Title: Gallus gallus ArfGAP with SH3 domain, ankyrin repeat and PH domain 1 (ASAP1)

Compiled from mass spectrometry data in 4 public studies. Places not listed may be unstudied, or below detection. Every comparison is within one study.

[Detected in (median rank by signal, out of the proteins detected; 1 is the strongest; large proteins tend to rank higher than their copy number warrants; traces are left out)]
- bursa of Fabricius (Gallus gallus with Reticuloendotheliosis virus) | #2000 of 5600 (1 study)
- DT40 cells | #2200 of 6100 (1 study)
- brain | #3700 of 6300 (1 study)
- chondrogenic micromass culture | #3800 of 5900 (1 study)